## Urine lipids in human minimal change disease versus healthy controls, positive mode

Minimal change disease is a common cause of nephrotic syndrome in which podocyte foot processes are effaced, while the glomeruli look normal under light microscopy. It produces heavy proteinuria. Urine lipids from patients were compared with those from healthy controls by reversed-phase LC-MS in positive mode.

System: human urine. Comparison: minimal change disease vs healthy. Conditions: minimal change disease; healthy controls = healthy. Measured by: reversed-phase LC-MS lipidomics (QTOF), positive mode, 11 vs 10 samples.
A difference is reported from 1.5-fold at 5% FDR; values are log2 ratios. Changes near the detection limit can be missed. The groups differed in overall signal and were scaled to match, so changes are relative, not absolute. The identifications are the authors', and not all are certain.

Of 160 compounds tested, 24 were higher and 2 lower in “minimal change disease” than in “healthy controls”.

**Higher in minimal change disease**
compound	log2_fold_change	replicates_agreeing	q
PE 38:7	+2.6	10/11	0.02
CAR 18:2	+2.6	10/11	0.002
LPC 18:2	+2.0	10/11	0.01
CAR 16:0	+1.9	11/11	0.002
PC 34:3	+1.5	11/11	0.002
CAR 18:1	+1.5	9/11	0.02
LPC 16:0	+1.4	9/11	0.02
LPC 20:4	+1.4	10/11	0.02
PC 36:5	+1.3	11/11	0.01
SM 36:2;O2	+1.3	11/11	0.004
PC 34:2	+1.0	11/11	0.008
PC 32:1	+0.9	9/11	0.01
SM 39:2;O2	+0.9	11/11	0.02
SM 34:2;O2	+0.9	11/11	0.002
PC 36:4	+0.9	11/11	0.008
PC 36:3	+0.8	11/11	0.008
PC P-36:4 or PC O-36:5	+0.8	10/11	0.02
PC 36:2	+0.8	10/11	0.03
SM 34:0	+0.8	10/11	0.02
PC 35:3	+0.8	11/11	0.02
SM 42:3;O2	+0.6	10/11	0.02
PC 32:2	+0.6	10/11	0.02
PC 40:8	+0.6	11/11	0.03
SM 33:1;O2	+0.6	11/11	0.02

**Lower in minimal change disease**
molecule	log2_fold_change	replicates_agreeing	q
CAR 10:0	-2.4	8/11	0.04
PC P-36:3 or PC O-36:4	-1.7	9/11	0.02

Long-chain acylcarnitines (CAR 18:2, CAR 16:0, CAR 18:1) are among the largest increases, alongside lysophosphatidylcholines and several phosphatidylcholines and sphingomyelins. Medium-chain CAR 10:0 moves the other way. The patients' treatment status, for example glucocorticoid therapy, is not reported, and the phospholipid increases may partly reflect plasma lipid filtered through a leaky glomerular barrier.